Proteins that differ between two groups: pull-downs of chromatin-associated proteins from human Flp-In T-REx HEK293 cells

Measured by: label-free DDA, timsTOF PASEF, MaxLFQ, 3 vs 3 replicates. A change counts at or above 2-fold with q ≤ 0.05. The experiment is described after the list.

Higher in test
Rho GTPase-activating protein 26 (ARHGAP26): 5.3x, 3/3 agree, q=2e-05; BRISC and BRCA1-A complex member 2 (BABAM2): 3.4x, 3/3 agree, q=1e-05; Lys-63-specific deubiquitinase BRCC36 (BRCC3): 3.4x, 3/3 agree, q=1e-05; Cytoplasmic dynein 1 heavy chain 1 (DYNC1H1): 3.3x, 3/3 agree, q=3e-06; BRCA1-A complex subunit Abraxas 1 (ABRAXAS1): 3.1x, 3/3 agree, q=9e-06; Myocyte-specific enhancer factor 2D (MEF2D): 2.8x, 3/3 agree, q=3e-05; Glutathione peroxidase 1 (GPX1): 2.8x, 3/3 agree, q=1e-05; BRCA1-A complex subunit RAP80 (UIMC1): 2.7x, 3/3 agree, q=1e-05; Isocitrate dehydrogenase [NAD] subunit beta, mitochondrial (IDH3B): 2.5x, 3/3 agree, q=0.0001; Actin-related protein 8 (ACTR8): 2.3x, 3/3 agree, q=1e-05; DNA topoisomerase 2-binding protein 1 (TOPBP1): 2.2x, 3/3 agree, q=3e-05; Myosin light polypeptide 6 (MYL6): 2.2x, 3/3 agree, q=8e-05; SWI/SNF-related matrix-associated actin-dependent regulator of chromatin subfamily E member 1-related (HMG20B): 2.2x, 3/3 agree, q=0.002; Myosin-9 (MYH9): 2.1x, 3/3 agree, q=1e-05; Ubiquitin carboxyl-terminal hydrolase isozyme L5 (UCHL5): 2.1x, 3/3 agree, q=2e-05.
Myosin-10 (MYH10): 2.1x, 3/3 agree, q=3e-05; 3-hydroxyacyl-CoA dehydrogenase type-2 (HSD17B10): 2.1x, 3/3 agree, q=1e-05; Tubulin beta chain (TUBB): 2x, 3/3 agree, q=0.002; INO80 complex subunit E (INO80E): 2x, 3/3 agree, q=1e-05.

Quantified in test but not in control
Heat shock 70 kDa protein 6 (HSPA6/HSPA7): 3/3 replicates; Erbin (ERBIN): 3/3 replicates; BRISC and BRCA1-A complex member 1 (BABAM1): 3/3 replicates.

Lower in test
Protein Aster-A (GRAMD1A): 4.2x, 3/3 agree, q=3e-06; Regulation of nuclear pre-mRNA domain-containing protein 1A (RPRD1A): 4.2x, 3/3 agree, q=3e-06; Nuclear pore membrane glycoprotein 210 (NUP210): 3.3x, 3/3 agree, q=3e-06; Transcription factor Maf (MAF): 3.3x, 3/3 agree, q=2e-05; BEN domain-containing protein 4 (BEND4): 2.9x, 3/3 agree, q=9e-06; Pre-mRNA cleavage complex 2 protein Pcf11 (PCF11): 2.8x, 3/3 agree, q=3e-05; Kinesin-like protein KIF20A (KIF20A): 2.5x, 3/3 agree, q=1e-05; Protein capicua homolog (CIC): 2.3x, 3/3 agree, q=1e-05; ATPase family AAA domain-containing protein 3A (ATAD3A): 2.3x, 3/3 agree, q=1e-05; Leucine-rich repeat flightless-interacting protein 2 (LRRFIP2): 2.1x, 3/3 agree, q=3e-05.

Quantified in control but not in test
Zinc finger C3H1 domain-containing protein (ZFC3H1): 3/3 replicates; GTP-binding nuclear protein Ran (RAN): 3/3 replicates.

What differed: 1 mM H2O2 for 15 min then 1 h recovery vs untreated, in 4H8 pull-downs. Flp-In T-REx HEK293 cells were treated with 1 mM hydrogen peroxide for 15 minutes and allowed to recover for one hour. They are compared with untreated cells, and in both cases chromatin-associated proteins were immunoprecipitated with 4H8, an antibody against the phosphorylated C-terminal domain of RNA polymerase II. Hydrogen peroxide causes DNA strand breaks, which recruit repair and signalling complexes to chromatin.

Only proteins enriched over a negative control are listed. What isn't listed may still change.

Five BRCA1-A complex subunits (ABRAXAS1, UIMC1/RAP80, BRCC3, BABAM1, BABAM2) rise, together with TOPBP1. This fits a DNA damage response reaching transcribing chromatin during recovery. Cytoskeletal and mitochondrial proteins in the list, such as MYH9, TUBB and IDH3B, are more likely to be variable background than true Pol II partners.